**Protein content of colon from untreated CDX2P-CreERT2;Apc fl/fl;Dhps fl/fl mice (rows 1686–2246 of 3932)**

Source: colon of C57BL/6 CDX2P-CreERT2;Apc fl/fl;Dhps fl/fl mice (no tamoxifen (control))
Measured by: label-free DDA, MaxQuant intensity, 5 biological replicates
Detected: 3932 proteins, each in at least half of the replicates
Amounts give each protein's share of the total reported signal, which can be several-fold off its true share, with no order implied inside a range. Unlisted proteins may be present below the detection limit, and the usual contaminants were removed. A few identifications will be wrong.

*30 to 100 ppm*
Abi1 – Abl interactor 1
Acaca – Acetyl-CoA carboxylase 1
Acad11 – Acyl-CoA dehydrogenase family member 11
Acot11 – Acyl-coenzyme A thioesterase 11
Acot9/Acot10 – Acyl-coenzyme A thioesterase 9, mitochondrial
Acsm3 – Acyl-coenzyme A synthetase ACSM3, mitochondrial
Actn2 – Alpha-actinin-2
Adrm1 – Proteasomal ubiquitin receptor ADRM1
Afdn – Afadin
Ahrr – Aryl hydrocarbon receptor repressor
Akr1e2 – 1,5-anhydro-D-fructose reductase
Alcam – CD166 antigen
Arpc1a – Actin-related protein 2/3 complex subunit 1A
Bin1 – Myc box-dependent-interacting protein 1
Btf3l4 – Transcription factor BTF3 homolog 4
Bzw2 – eIF5-mimic protein 1
Cap2 – Adenylyl cyclase-associated protein 2
Cars1 – Cysteine--tRNA ligase, cytoplasmic
Ccdc47 – PAT complex subunit CCDC47
Cd36 – Platelet glycoprotein 4
Cd47 – Leukocyte surface antigen CD47
Cdh13 – Cadherin-13
Ces2a – Pyrethroid hydrolase Ces2a
Chmp1b1 – Charged multivesicular body protein 1B1
Chp1 – Calcineurin B homologous protein 1
Cisd2 – CDGSH iron-sulfur domain-containing protein 2
Col12a1 – Collagen alpha-1(XII) chain
Cops5 – COP9 signalosome complex subunit 5
Creld2 – Protein disulfide isomerase Creld2
Crnkl1 – Crooked neck-like protein 1
Csk – Tyrosine-protein kinase CSK
Csnk2b – Casein kinase II subunit beta
Ctsh – Pro-cathepsin H
Cyp51a1 – Lanosterol 14-alpha demethylase
Dag1 – Dystroglycan 1
Dap3 – Small ribosomal subunit protein mS29
Ddah2 – Putative hydrolase DDAH2
Ddc – Aromatic-L-amino-acid decarboxylase
Dhrs7 – Dehydrogenase/reductase SDR family member 7
Dpm1 – Dolichol-phosphate mannosyltransferase subunit 1
Drg2 – Developmentally-regulated GTP-binding protein 2
Edf1 – Endothelial differentiation-related factor 1
Eloc – Elongin-C
Ergic1 – Endoplasmic reticulum-Golgi intermediate compartment protein 1
F11r – Junctional adhesion molecule A
Fblim1 – Filamin-binding LIM protein 1
Fbln1 – Fibulin-1
Fgb – Fibrinogen beta chain
Fscn1 – Fascin
Gal3st2 – Galactose-3-O-sulfotransferase 2
Gbp3 – Guanylate-binding protein 3
Gdpd1 – Lysophospholipase D GDPD1
Gmppa – Mannose-1-phosphate guanylyltransferase regulatory subunit alpha
Gna13 – Guanine nucleotide-binding protein subunit alpha-13
Hcfc1 – Host cell factor 1
Hnrnph2 – Heterogeneous nuclear ribonucleoprotein H2
Ifi211 – Interferon-activable protein 211
Ifit1 – Antiviral innate immune response effector IFIT1
Ighv1-72/Ighv1-62-3 – Ig heavy chain V region 1-72
Ilf3 – Interleukin enhancer-binding factor 3
Kgd4 – Alpha-ketoglutarate dehydrogenase component 4
Ldb3 – LIM domain-binding protein 3
Lrp1 – Prolow-density lipoprotein receptor-related protein 1
Lrrc47 – Leucine-rich repeat-containing protein 47
Lrrfip1 – Leucine-rich repeat flightless-interacting protein 1
Lypla2 – Acyl-protein thioesterase 2
Map2k2 – Dual specificity mitogen-activated protein kinase kinase 2
Mbnl2 – Muscleblind-like protein 2
Mcm3 – DNA replication licensing factor MCM3
Mcm7 – DNA replication licensing factor MCM7
Mcts1 – Malignant T-cell-amplified sequence 1
Mettl26 – Methyltransferase-like 26
Mta2 – Metastasis-associated protein MTA2
Mtpn – Myotrophin
Mvd – Diphosphomevalonate decarboxylase
Naip1 – Baculoviral IAP repeat-containing protein 1a
Ncam1 – Neural cell adhesion molecule 1
Ncln – BOS complex subunit NCLN
Ncstn – Nicastrin
Ndufa11 – NADH dehydrogenase [ubiquinone] 1 alpha subcomplex subunit 11
Ndufa7 – NADH dehydrogenase [ubiquinone] 1 alpha subcomplex subunit 7
Ndufb11 – NADH dehydrogenase [ubiquinone] 1 beta subcomplex subunit 11, mitochondrial
Nhlrc2 – NHL repeat-containing protein 2
Nipsnap2 – Protein NipSnap homolog 2
Nln – Neurolysin, mitochondrial
Nmi – N-myc-interactor
Nosip – Nitric oxide synthase-interacting protein
Npepl1 – Probable aminopeptidase NPEPL1
Nqo2 – Ribosyldihydronicotinamide dehydrogenase [quinone]
Nsun2 – RNA cytosine C(5)-methyltransferase NSUN2
Nup155 – Nuclear pore complex protein Nup155
Parp3 – Protein mono-ADP-ribosyltransferase PARP3
Pcbd1 – Pterin-4-alpha-carbinolamine dehydratase
Pgam2 – Phosphoglycerate mutase 2
Pin1 – Peptidyl-prolyl cis-trans isomerase NIMA-interacting 1
Ppme1 – Protein phosphatase methylesterase 1
Ppp3ca – Protein phosphatase 3 catalytic subunit alpha
Prkaa1 – 5'-AMP-activated protein kinase catalytic subunit alpha-1
Prkdc – DNA-dependent protein kinase catalytic subunit
Psip1 – PC4 and SFRS1-interacting protein
Pxn – Paxillin
Rab25 – Ras-related protein Rab-25
Rab3d – Ras-related protein Rab-3D
Rab5b – Ras-related protein Rab-5B
Rcn2 – Reticulocalbin-2
Reep5 – Receptor expression-enhancing protein 5
Rpia – Ribose-5-phosphate isomerase
Rprd1b – Regulation of nuclear pre-mRNA domain-containing protein 1B
Scarb2 – Lysosome membrane protein 2
Scrn2 – Secernin-2
Sdf4 – 45 kDa calcium-binding protein
Sec11a – Signal peptidase complex catalytic subunit SEC11A
Sec11c – Signal peptidase complex catalytic subunit SEC11C
Sec13 – Protein SEC13 homolog
Sec23ip – SEC23-interacting protein
Sec63 – Translocation protein SEC63 homolog
Septin5 – Septin-5
Septin8 – Septin-8
Sh3glb1 – Endophilin-B1
Sil1 – Nucleotide exchange factor SIL1
Skp1 – S-phase kinase-associated protein 1
Slc20a1 – Sodium-dependent phosphate transporter 1
Slc67a1 – Solute carrier family 22 member 18
Sltm – SAFB-like transcription modulator
Smarcc2 – SWI/SNF complex subunit SMARCC2
Snrpe – Small nuclear ribonucleoprotein E
Snrpf – Small nuclear ribonucleoprotein F
Snrpg – Small nuclear ribonucleoprotein G
Sntb2 – Beta-2-syntrophin
Snx9 – Sorting nexin-9
Srp54 – Signal recognition particle subunit SRP54
Srrt – Serrate RNA effector molecule homolog
Ssrp1 – FACT complex subunit SSRP1
St14 – Suppressor of tumorigenicity 14 protein homolog
Stoml2 – Stomatin-like protein 2, mitochondrial
Stx12 – Syntaxin-12
Supt16h – FACT complex subunit SPT16
Susd2 – Sushi domain-containing protein 2
Swap70 – Switch-associated protein 70
Tax1bp3 – Tax1-binding protein 3
Tcea1 – Transcription elongation factor A protein 1
Thy1 – Thy-1 membrane glycoprotein
Timm50 – Mitochondrial import inner membrane translocase subunit TIM50
Tmem254 – Transmembrane protein 254
Trim25 – E3 ubiquitin/ISG15 ligase TRIM25
Tubb3 – Tubulin beta-3 chain
Ubr4 – E3 ubiquitin-protein ligase UBR4
Uchl3/Uchl4 – Ubiquitin carboxyl-terminal hydrolase isozyme L3
Xpo5 – Exportin-5
Xrn2 – 5'-3' exoribonuclease 2
Ykt6 – Synaptobrevin homolog YKT6

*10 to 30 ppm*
Abcf2 – ATP-binding cassette sub-family F member 2
Abhd11 – sn-1-specific diacylglycerol lipase ABHD11
Abhd6 – Monoacylglycerol lipase ABHD6
Acad8 – Isobutyryl-CoA dehydrogenase, mitochondrial
Acadsb – Short/branched chain specific acyl-CoA dehydrogenase, mitochondrial
Acbd3 – Golgi resident protein GCP60
Acot13 – Acyl-coenzyme A thioesterase 13
Acot8 – Acyl-coenzyme A thioesterase 8
Acp1 – Low molecular weight phosphotyrosine protein phosphatase
Acsl5 – Long-chain-fatty-acid--CoA ligase 5
Actl6a – Actin-like protein 6A
Actr1b – Beta-centractin
Acy1 – Aminoacylase-1
Adam10 – Disintegrin and metalloproteinase domain-containing protein 10
Adprh – ADP-ribosylhydrolase ARH1
Adss1 – Adenylosuccinate synthetase isozyme 1
Ago2 – Protein argonaute-2
Agpat4 – 1-acyl-sn-glycerol-3-phosphate acyltransferase delta
Akap13 – A-kinase anchor protein 13
Aldh5a1 – Succinate-semialdehyde dehydrogenase, mitochondrial
Aldoc – Fructose-bisphosphate aldolase C
Alox15 – Polyunsaturated fatty acid lipoxygenase ALOX15
Amdhd2 – N-acetylglucosamine-6-phosphate deacetylase
Anks4b – Ankyrin repeat and SAM domain-containing protein 4B
Ap1g2 – AP-1 complex subunit gamma-like 2
Ap1s1 – AP-1 complex subunit sigma-1A
Ap2s1 – AP-2 complex subunit sigma
Ap3m1 – AP-3 complex subunit mu-1
Arfgef1 – Brefeldin A-inhibited guanine nucleotide-exchange protein 1
Arhgap17 – Rho GTPase-activating protein 17
Arhgef16 – Rho guanine nucleotide exchange factor 16
Arih1 – E3 ubiquitin-protein ligase ARIH1
Arpc5l – Actin-related protein 2/3 complex subunit 5-like protein
Arpin – Arpin
Arrb1 – Beta-arrestin-1
Atl2 – Atlastin-2
Atp13a1 – Endoplasmic reticulum transmembrane helix translocase
Atp2c1 – Calcium-transporting ATPase type 2C member 1
Atp6v0c – V-type proton ATPase 16 kDa proteolipid subunit c
Atp6v0d1 – V-type proton ATPase subunit d 1
Atp6v1c1 – V-type proton ATPase subunit C 1
Atp6v1g1 – V-type proton ATPase subunit G 1
Atp7a – Copper-transporting ATPase 1
Aup1 – Lipid droplet-regulating VLDL assembly factor AUP1
Bag1 – BAG family molecular chaperone regulator 1
Bysl – Bystin
Ca4 – Carbonic anhydrase 4
Cad – Multifunctional protein CAD
Capn13 – Calpain-13
Capn5 – Calpain-5
Casp6 – Caspase-6
Casq1 – Calsequestrin-1
Cbr4 – 3-oxoacyl-[acyl-carrier-protein] reductase
Cbx1 – Chromobox protein homolog 1
Ccar1 – Cell division cycle and apoptosis regulator protein 1
Cd44 – CD44 antigen
Cd81 – CD81 antigen
Cd82 – CD82 antigen
Cdc42bpb – Serine/threonine-protein kinase MRCK beta
Cdc5l – Cell division cycle 5-like protein
Cdhr5 – Cadherin-related family member 5
Cdk1 – Cyclin-dependent kinase 1
Cds2 – Phosphatidate cytidylyltransferase 2
Celf1 – CUGBP Elav-like family member 1
Cers2 – Ceramide synthase 2
Cfd – Complement factor D
Cfh – Complement factor H
Chmp1a – Charged multivesicular body protein 1a
Chmp2a – Charged multivesicular body protein 2a
Ciapin1 – Anamorsin
Clic6 – Chloride intracellular channel protein 6
Clpp – ATP-dependent Clp protease proteolytic subunit, mitochondrial
Clptm1 – Putative lipid scramblase CLPTM1
Cnot1 – CCR4-NOT transcription complex subunit 1
Cnp – 2',3'-cyclic-nucleotide 3'-phosphodiesterase
Cog7 – Conserved oligomeric Golgi complex subunit 7
Col18a1 – Collagen alpha-1(XVIII) chain
Col1a1 – Collagen alpha-1(I) chain
Cops6 – COP9 signalosome complex subunit 6
Coro7 – Coronin-7
Cpox – Oxygen-dependent coproporphyrinogen-III oxidase, mitochondrial
Cpped1 – Serine/threonine-protein phosphatase CPPED1
Cpsf6 – Cleavage and polyadenylation specificity factor subunit 6
Cr1l – Complement component receptor 1-like protein
Cryab – Alpha-crystallin B chain
Csnk2a2 – Casein kinase II subunit alpha'
Cspg4 – Chondroitin sulfate proteoglycan 4
Csrp2 – Cysteine and glycine-rich protein 2
Ctbp2 – C-terminal-binding protein 2
Ctps1 – CTP synthase 1
Ctsl – Procathepsin L
Cul4a – Cullin-4A
Cybc1 – Cytochrome b-245 chaperone 1
Cyp4f14/Cyp4f3 – Leukotriene-B4 omega-hydroxylase 3
Czib – CXXC motif containing zinc binding protein
Dad1 – Dolichyl-diphosphooligosaccharide--protein glycosyltransferase subunit DAD1
Ddrgk1 – DDRGK domain-containing protein 1
Ddx19a – ATP-dependent RNA helicase DDX19A
Ddx46 – Probable ATP-dependent RNA helicase DDX46
Dera – Deoxyribose-phosphate aldolase
Derl1 – Derlin-1
Dhcr7 – 7-dehydrocholesterol reductase
Dhrs11 – Dehydrogenase/reductase SDR family member 11
Dlg1 – Disks large homolog 1
Dmd – Dystrophin
Dnajb4 – DnaJ homolog subfamily B member 4
Dnajc10 – DnaJ homolog subfamily C member 10
Dnajc7 – DnaJ homolog subfamily C member 7
Dnmt1 – DNA (cytosine-5)-methyltransferase 1
Dock7 – Dedicator of cytokinesis protein 7
Dpep1 – Dipeptidase 1
Drg1 – Developmentally-regulated GTP-binding protein 1
Dynlt1 – Dynein light chain Tctex-type 1
Eci2 – Enoyl-CoA delta isomerase 2
Edc4 – Enhancer of mRNA-decapping protein 4
Edem3 – ER degradation-enhancing alpha-mannosidase-like protein 3
Eefsec – Selenocysteine-specific elongation factor
Eif2b2 – Translation initiation factor eIF2B subunit beta
Eif3j1/Eif3j2 – Eukaryotic translation initiation factor 3 subunit J-A
Enoph1 – Enolase-phosphatase E1
Entpd1 – Ectonucleoside triphosphate diphosphohydrolase 1
Entpd2 – Ectonucleoside triphosphate diphosphohydrolase 2
Eps8 – Epidermal growth factor receptor kinase substrate 8
Eral1 – GTPase Era, mitochondrial
Erh – Enhancer of rudimentary homolog
Exoc4 – Exocyst complex component 4
Fads2 – Acyl-CoA 6-desaturase
Fahd1 – Oxaloacetate tautomerase FAHD1, mitochondrial
Fam114a1 – Protein Noxp20
Fam114a2 – Protein FAM114A2
Fam3b – Protein FAM3B
Fam98b – Protein FAM98B
Fech – Ferrochelatase, mitochondrial
Fen1 – Flap endonuclease 1
Fermt1 – Fermitin family homolog 1
Fermt3 – Fermitin family homolog 3
Fig4 – Polyphosphoinositide phosphatase
Fis1 – Mitochondrial fission 1 protein
Fkbp5 – Peptidyl-prolyl cis-trans isomerase FKBP5
Flot2 – Flotillin-2
Fmo5 – Flavin-containing monooxygenase 5
Frmd8 – FERM domain-containing protein 8
Fuca1 – Tissue alpha-L-fucosidase
Fxr1 – RNA-binding protein FXR1
Gabarap – Gamma-aminobutyric acid receptor-associated protein
Galk1 – Galactokinase
Galk2 – N-acetylgalactosamine kinase
Galns – N-acetylgalactosamine-6-sulfatase
Galnt4 – Polypeptide N-acetylgalactosaminyltransferase 4
Gba1 – Lysosomal acid glucosylceramidase
Gbp7 – Guanylate-binding protein 7
Gcdh – Glutaryl-CoA dehydrogenase, mitochondrial
Get3 – ATPase GET3
Gfm1 – Elongation factor G, mitochondrial
Gltp – Glycolipid transfer protein
Gm2a – Ganglioside GM2 activator
Gnao1 – Guanine nucleotide-binding protein G(o) subunit alpha
Gnaq – Guanine nucleotide-binding protein G(q) subunit alpha
Golga2 – Golgin subfamily A member 2
Golph3 – Golgi phosphoprotein 3
Gps1 – COP9 signalosome complex subunit 1
Gpx4 – Phospholipid hydroperoxide glutathione peroxidase GPX4
Grn – Progranulin
Gsk3b – Glycogen synthase kinase-3 beta
Gstz1 – Maleylacetoacetate isomerase
Gucy2c – Guanylyl cyclase C
Guk1 – Guanylate kinase
Hcls1 – Hematopoietic lineage cell-specific protein
Hdgfl3 – Hepatoma-derived growth factor-related protein 3
Hdhd3 – Haloacid dehalogenase-like hydrolase domain-containing protein 3
Heph – Hephaestin
Hm13 – Signal peptide peptidase
Hmga1 – High mobility group protein HMG-I/HMG-Y
Hmgb3 – High mobility group protein B3
Hsdl2 – Hydroxysteroid dehydrogenase-like protein 2
Hspa2 – Heat shock-related 70 kDa protein 2
Hspa4l – Heat shock 70 kDa protein 4L
Hspb6 – Heat shock protein beta-6
Ifih1 – Interferon-induced helicase C domain-containing protein 1
Igkv12-41 – Immunoglobulin kappa chain variable 12-41
Iglc2 – Ig lambda-2 chain C region
Ilvbl – 2-hydroxyacyl-CoA lyase 2
Inmt – Indolethylamine N-methyltransferase
Isg15 – Ubiquitin-like protein ISG15
Isoc2a – Isochorismatase domain-containing protein 2A
Itgb2 – Integrin beta-2
Itih5 – Inter-alpha-trypsin inhibitor heavy chain H5
Jpt1 – Jupiter microtubule associated homolog 1
Kif13a – Kinesin-like protein KIF13A
Kpna4 – Importin subunit alpha-3
L1cam – Neural cell adhesion molecule L1
Lamb1 – Laminin subunit beta-1
Larp1 – La-related protein 1
Lgals7 – Galectin-7
Lrrc41 – Leucine-rich repeat-containing protein 41
Lsm2 – U6 snRNA-associated Sm-like protein LSm2
Lsm6 – U6 snRNA-associated Sm-like protein LSm6
Lsm8 – U6 snRNA-associated Sm-like protein LSm8
Lsp1 – Lymphocyte-specific protein 1
Luc7l2 – Putative RNA-binding protein Luc7-like 2
M6pr – Cation-dependent mannose-6-phosphate receptor
Man2b2 – Epididymis-specific alpha-mannosidase
Map2k4 – Dual specificity mitogen-activated protein kinase kinase 4
Mark2 – Serine/threonine-protein kinase MARK2
Mavs – Mitochondrial antiviral-signaling protein
Mccc1 – Methylcrotonoyl-CoA carboxylase subunit alpha, mitochondrial
Mccc2 – Methylcrotonoyl-CoA carboxylase beta chain, mitochondrial
Mcm2 – DNA replication licensing factor MCM2
Mcm4 – DNA replication licensing factor MCM4
Mcm5 – DNA replication licensing factor MCM5
Mdp1 – Magnesium-dependent phosphatase 1
Mfn2 – Mitofusin-2
Mgat4c – Alpha-1,3-mannosyl-glycoprotein 4-beta-N-acetylglucosaminyltransferase C
Micos10 – MICOS complex subunit Mic10
Micos13 – MICOS complex subunit MIC13
Micu1 – Calcium uptake protein 1, mitochondrial
Mmp14 – Matrix metalloproteinase-14
Mob1a/Mob1b – MOB kinase activator 1A
Mocs3 – Adenylyltransferase and sulfurtransferase MOCS3
Mpc1 – Mitochondrial pyruvate carrier 1
Mpdu1 – Mannose-P-dolichol utilization defect 1 protein
Mpp1 – 55 kDa erythrocyte membrane protein
Mpz – Myelin protein P0
Mrc1 – Macrophage mannose receptor 1
Mrpl4 – Large ribosomal subunit protein uL4m
Mrpl46 – Large ribosomal subunit protein mL46
Mrps22 – Small ribosomal subunit protein mS22
Mrps30 – Large ribosomal subunit protein mL65
Msmo1 – Methylsterol monooxygenase 1
Mtnd1 – NADH-ubiquinone oxidoreductase chain 1
Mtnd4 – NADH-ubiquinone oxidoreductase chain 4
Mtx2 – Metaxin-2
Mustn1 – Musculoskeletal embryonic nuclear protein 1
Myadm – Myeloid-associated differentiation marker
Myg1 – MYG1 exonuclease
Myom1 – Myomesin-1
Nadk2 – NAD kinase 2, mitochondrial
Nae1 – NEDD8-activating enzyme E1 regulatory subunit
Nagk – N-acetyl-D-glucosamine kinase
Napg – Gamma-soluble NSF attachment protein
Ncbp1 – Nuclear cap-binding protein subunit 1
Nceh1 – Neutral cholesterol ester hydrolase 1
Ndufb3 – NADH dehydrogenase [ubiquinone] 1 beta subcomplex subunit 3
Ndufb5 – NADH dehydrogenase [ubiquinone] 1 beta subcomplex subunit 5, mitochondrial
Ndufb6 – NADH dehydrogenase [ubiquinone] 1 beta subcomplex subunit 6
Ndufb7 – NADH dehydrogenase [ubiquinone] 1 beta subcomplex subunit 7
Ndufc2 – NADH dehydrogenase [ubiquinone] 1 subunit C2
Nedd4l – E3 ubiquitin-protein ligase NEDD4-like
Nif3l1 – NIF3-like protein 1
Nme3 – Nucleoside diphosphate kinase 3
Noc3l – Nucleolar complex protein 3 homolog
Npl – N-acetylneuraminate lyase
Nub1 – NEDD8 ultimate buster 1
Nucks1 – Nuclear ubiquitous casein and cyclin-dependent kinase substrate 1
Nudcd1 – NudC domain-containing protein 1
Nudt16 – U8 snoRNA-decapping enzyme
Nudt19 – Acyl-coenzyme A diphosphatase NUDT19
Nudt2 – Bis(5'-nucleosyl)-tetraphosphatase [asymmetrical]
Nudt4 – Diphosphoinositol polyphosphate phosphohydrolase 2
Nup93 – Nuclear pore complex protein Nup93
Ogfr – Opioid growth factor receptor
Orm1 – Alpha-1-acid glycoprotein 1
Oxsm – 3-oxoacyl-[acyl-carrier-protein] synthase, mitochondrial
P01657 – Ig kappa chain V-III region PC 2413
P01723 – Ig lambda-1 chain V region
Parp1 – Poly [ADP-ribose] polymerase 1
Parp4 – Protein mono-ADP-ribosyltransferase PARP4
Pcmt1 – Protein-L-isoaspartate(D-aspartate) O-methyltransferase
Pdap1 – 28 kDa heat- and acid-stable phosphoprotein
Pdcl3 – Phosducin-like protein 3
Pdk3 – [Pyruvate dehydrogenase (acetyl-transferring)] kinase isozyme 3, mitochondrial
Pfdn6 – Prefoldin subunit 6
Pgrmc2 – Membrane-associated progesterone receptor component 2
Phf5a – PHD finger-like domain-containing protein 5A
Plekha6 – Pleckstrin homology domain-containing family A member 6
Plg – Plasminogen
Plin1 – Perilipin-1
Plrg1 – Pleiotropic regulator 1
Pnn – Pinin
Ppil1 – Peptidyl-prolyl cis-trans isomerase-like 1
Ppm1a – Protein phosphatase 1A
Ppm1g – Protein phosphatase 1G
Ppp1r14a – Protein phosphatase 1 regulatory subunit 14A
Ppp1r2 – Protein phosphatase inhibitor 2
Ppp4r3a – Serine/threonine-protein phosphatase 4 regulatory subunit 3A
Prcp – Lysosomal Pro-X carboxypeptidase
Prkab1 – 5'-AMP-activated protein kinase subunit beta-1
Prkaca – cAMP-dependent protein kinase catalytic subunit alpha
Prkca – Protein kinase C alpha type
Prkra – Interferon-inducible double-stranded RNA-dependent protein kinase activator A
Prmt5 – Protein arginine N-methyltransferase 5
Prpf31 – U4/U6 small nuclear ribonucleoprotein Prp31
Prpf40a – Pre-mRNA-processing factor 40 homolog A
Prps1 – Ribose-phosphate pyrophosphokinase 1
Psme3 – Proteasome activator complex subunit 3
Ptges2 – Prostaglandin E synthase 2
Ptgfrn – Prostaglandin F2 receptor negative regulator
Ptgis – Prostacyclin synthase
Ptprc – Receptor-type tyrosine-protein phosphatase C
Ptrh2 – Peptidyl-tRNA hydrolase 2, mitochondrial
Pvalb – Parvalbumin alpha
Pwp2 – Periodic tryptophan protein 2 homolog
Pycr2 – Pyrroline-5-carboxylate reductase 2
Rab35 – Ras-related protein Rab-35
Rala – Ras-related protein Ral-A
Ranbp3 – Ran-binding protein 3
Rap1a – Ras-related protein Rap-1A
Raver1 – Ribonucleoprotein PTB-binding 1
Rbp1 – Retinol-binding protein 1
Rdh16 – Retinol dehydrogenase 16
Reg4 – Regenerating islet-derived protein 4
Rigi – Antiviral innate immune response receptor RIG-I
Rpa1 – Replication protein A 70 kDa DNA-binding subunit
Rras2 – Ras-related protein R-Ras2
Rrm1 – Ribonucleoside-diphosphate reductase large subunit
S100a14 – Protein S100-A14
S100a8 – Protein S100-A8
Safb – Scaffold attachment factor B1
Samd9l – Sterile alpha motif domain-containing protein 9-like
Sap18 – Histone deacetylase complex subunit SAP18
Sbds – Ribosome maturation protein SBDS
Scamp1 – Secretory carrier-associated membrane protein 1
Scamp2 – Secretory carrier-associated membrane protein 2
Scd2/Scd3/Scd1/… – Stearoyl-CoA desaturase 2
Scrib – Protein scribble homolog
Sdcbp – Syntenin-1
Selenof – Selenoprotein F
Sephs1 – Selenide, water dikinase 1
Serpina3m – Serine protease inhibitor A3M
Serping1 – Plasma protease C1 inhibitor
Setdb1 – Histone-lysine N-methyltransferase SETDB1
Sgta – Small glutamine-rich tetratricopeptide repeat-containing protein alpha
Sigmar1 – Sigma non-opioid intracellular receptor 1
Skt – Sickle tail protein
Slc27a4 – Long-chain fatty acid transport protein 4
Slc35a3 – UDP-N-acetylglucosamine transporter
Slc39a7 – Zinc transporter SLC39A7
Slc4a1 – Band 3 anion transport protein
Slc6a14 – Sodium- and chloride-dependent neutral and basic amino acid transporter B(0+)
Slirp – SRA stem-loop-interacting RNA-binding protein, mitochondrial
Slk – STE20-like serine/threonine-protein kinase
Smap1 – Stromal membrane-associated protein 1
Smarca4 – SWI/SNF-related matrix-associated actin-dependent regulator of chromatin subfamily A member 4
Smc3 – Structural maintenance of chromosomes protein 3
Smu1 – WD40 repeat-containing protein SMU1
Snap23 – Synaptosomal-associated protein 23
Snrpb2 – U2 small nuclear ribonucleoprotein B''
Snw1 – SNW domain-containing protein 1
Sptlc1 – Serine palmitoyltransferase 1
Src – Proto-oncogene tyrosine-protein kinase Src
Srm – Spermidine synthase
Srpra – Signal recognition particle receptor subunit alpha
Srrm2 – Serine/arginine repetitive matrix protein 2
Srsf10 – Serine/arginine-rich splicing factor 10
Stard10 – START domain-containing protein 10
Stx7 – Syntaxin-7
Stxbp1 – Syntaxin-binding protein 1
Stxbp3 – Syntaxin-binding protein 3
Sult1c2 – Sulfotransferase 1C2
Sumo1 – Small ubiquitin-related modifier 1
Syap1 – Synapse-associated protein 1
Syk – Tyrosine-protein kinase SYK
Synj2bp – Synaptojanin-2-binding protein
Sypl1 – Synaptophysin-like protein 1
Tango2 – Transport and Golgi organization 2 homolog
Taok3 – Serine/threonine-protein kinase TAO3
Tbcb – Tubulin-folding cofactor B
Tbcd – Tubulin-specific chaperone D
Tcerg1 – Transcription elongation regulator 1
Tcof1 – Treacle protein
Tep1 – Telomerase protein component 1
Tial1 – Nucleolysin TIAR
Tiprl – TIP41-like protein
Tmco1 – Calcium load-activated calcium channel
Tmed3 – Transmembrane emp24 domain-containing protein 3
Tmem109 – Voltage-gated monoatomic cation channel TMEM109
Tmem33 – Transmembrane protein 33
Tnpo3 – Transportin-3
Tor1aip1 – Torsin-1A-interacting protein 1
Tor1aip2 – Torsin-1A-interacting protein 2
Tppp – Tubulin polymerization-promoting protein
Tram1 – Translocating chain-associated membrane protein 1
Trim31 – E3 ubiquitin-protein ligase TRIM31
Trp53i11 – Tumor protein p53-inducible protein 11
Ttc39b – Tetratricopeptide repeat protein 39B
Uap1l1 – UDP-N-acetylhexosamine pyrophosphorylase-like protein 1
Uba6 – Ubiquitin-like modifier-activating enzyme 6
Ube2i – SUMO-conjugating enzyme UBC9
Ube2m – NEDD8-conjugating enzyme Ubc12
Ubl5 – Ubiquitin-like protein 5
Ublcp1 – Ubiquitin-like domain-containing CTD phosphatase 1
Ubqln2 – Ubiquilin-2
Ubxn1 – UBX domain-containing protein 1
Uchl5 – Ubiquitin carboxyl-terminal hydrolase isozyme L5
Ugt1a1 – UDP-glucuronosyltransferase 1A1
Uqcrh – Cytochrome b-c1 complex subunit 6, mitochondrial
Usp4 – Ubiquitin carboxyl-terminal hydrolase 4
Usp7 – Ubiquitin carboxyl-terminal hydrolase 7
Vps25 – Vacuolar protein-sorting-associated protein 25
Vrk1 – Serine/threonine-protein kinase VRK1
Wasf2 – Actin-binding protein WASF2
Wasl – Actin nucleation-promoting factor WASL
Wbp11 – WW domain-binding protein 11
Wdr77 – Methylosome protein WDR77
Wdr82 – WD repeat-containing protein 82
Ythdf3 – YTH domain-containing family protein 3
Zbp1 – Z-DNA-binding protein 1
Zc3h15 – Zinc finger CCCH domain-containing protein 15
Zc3hav1 – Zinc finger CCCH-type antiviral protein 1
Znf207 – BUB3-interacting and GLEBS motif-containing protein ZNF207